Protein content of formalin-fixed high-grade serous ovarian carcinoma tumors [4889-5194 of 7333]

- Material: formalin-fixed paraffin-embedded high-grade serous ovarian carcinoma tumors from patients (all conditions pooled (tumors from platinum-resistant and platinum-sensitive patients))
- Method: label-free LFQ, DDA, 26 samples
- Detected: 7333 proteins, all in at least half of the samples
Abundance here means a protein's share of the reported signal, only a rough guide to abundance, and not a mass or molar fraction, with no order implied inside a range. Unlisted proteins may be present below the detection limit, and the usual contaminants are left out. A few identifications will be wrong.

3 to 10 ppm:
- AAMP
- AGPAT3
- ALG9
- ANO10
- ANOS1
- AP5Z1
- APAF1
- APLP2
- ARFIP2
- ARHGEF10L
- ARIH2
- AS3MT
- ATPAF1
- ATR
- BAK1
- BAZ1A
- BAZ2A
- BCAP29
- BET1L
- BICD1
- BMP2K
- BORCS5
- BRAP
- BRD2
- C1orf174
- C2
- CAVIN2
- CBLL1
- CC2D1B
- CCDC134
- CCDC97
- CCNL1
- CDK6
- CDKAL1
- CEP170B
- CEPT1
- CERCAM
- CERS6
- CHCHD1
- CHMP4A
- CKAP2
- CLCN7
- CLIC3
- CLP1
- CMC1
- CNOT7
- COG8
- COMMD6
- COMMD7
- COMMD8
- COQ8B
- COX7C
- CPB2
- CPQ
- CRLF3
- CSPG4
- CUTC
- CWC22
- CXorf38
- CYRIA
- CYTH2
- D2HGDH
- DAGLB
- DAPK3
- DCAF11
- DCTN6
- DDR1
- DDX31
- DGAT1
- DMAC2L
- DMXL1
- DNTTIP1
- DOCK10
- DOCK11
- DOCK4
- DPH2
- DTNA
- DYNLT3
- ECSIT
- EFR3A
- EIF4E2
- EIF4ENIF1
- ELMO3
- EMC10
- EMC8
- EMILIN2
- ENDOG
- ENGASE
- EPHB2
- ERAL1
- ERCC3
- F9
- FARS2
- FBH1
- FSTL1
- GAS6
- GCC1
- GDAP1
- GDPD3
- GFER
- GGA3
- GINS3
- GINS4
- GK/GK3
- GLMN
- GMEB2
- GMIP
- GOLGA1
- GPALPP1
- GPRC5C
- GRHL2
- GSTT2B/GSTT2
- GTF2H4
- HAX1
- HECTD4
- HLA-E
- HOPX
- HPS6
- IGFBP5
- IGHV3-15
- IGHV3OR15-7
- IGHV4-28
- IGHV4-34
- IGKV1-39
- IGLV6-57
- ING4
- INTS2
- INTS9
- JCAD
- KDM3A
- KEAP1
- KIAA2013
- KIF1B
- KIF23
- KNOP1
- LAMA1
- LGALS8
- LIMCH1
- LIMD2
- LIPA
- LMAN2L
- LOXL1
- LPXN
- LRRC8D
- MAEA
- MAN2A1
- MAP1LC3A
- MAP9
- MARF1
- MAST4
- MATN2
- MBIP
- MBP
- MED15
- MED24
- MED27
- METTL16
- MICALL2
- MINK1
- MMP9
- MORF4L1
- MPZL1
- MRC1
- MRGBP
- MRPS24
- MRTFB
- MSRB2
- MTMR1
- NAB1
- NBEAL2
- NCAPD3
- NCOA2
- NDUFA3
- NEDD1
- NEO1
- NHEJ1
- NOM1
- NPNT
- NRAS
- NRCAM
- NRP1
- NUBPL
- NUDT1
- NUDT2
- NXT2
- OASL
- ODR4
- OGDHL
- ORC2
- OSBPL2
- PADI2
- PALM3
- PANK2
- PDPK1/PDPK2P
- PHF14
- PHF2
- PHF23
- PICK1
- PIP5K1A
- PIR
- PLA2G15
- PLAUR
- PLEKHA6
- PLIN4
- PLK1
- PLXNB1
- PM20D2
- PMF1
- PMS2
- PPBP
- PPIL2
- PPP4R3B
- PRKAB1
- PSMG3
- PTPRK
- PTPRS
- PYGO2
- RABGEF1
- RENBP
- RETREG2
- RGN
- RICTOR
- RINT1
- RIPOR1
- RNF113A
- RNF170
- RNF181
- RNF2
- RPP38
- RPS19BP1
- RPS6KB2
- S100A2
- SAMD1
- SARM1
- SBF1
- SCD5
- SCFD2
- SCO2
- SELENOO
- SELENOT
- SERPINA4
- SERPINA6
- SERPINB5
- SETDB1
- SFSWAP
- SFT2D3
- SH2D4A
- SIGMAR1
- SLMAP
- SLPI
- SMAD1
- SMARCAL1
- SMG1
- SP3
- SPAST
- SPOUT1
- SPP1
- SRA1
- SSBP3
- STX17
- STX8
- SYF2
- SYVN1
- SZT2
- TBC1D2
- TBC1D22A
- TCEAL4
- TENM4
- TFPI
- TIMM21
- TIMM22
- TMBIM1
- TMEM87A
- TOM1L2
- TOR1A
- TPBG
- TRAPPC9
- TRIM27
- TRIM3
- TTC9C
- TUT7
- TXNL4A
- TYROBP
- UBAC1
- UBE2G1
- UBE2J1
- UBE2S
- UBL7
- UPP1
- UQCC3
- URB1
- USP16
- UTP25
- UTP6
- VIPAS39
- VKORC1L1
- VSIR
- XXYLT1
- YIPF3
- YTHDC2
- ZBED1
- ZFP62
- ZNF346
- ZNF706
- ZNF845
- ZNFX1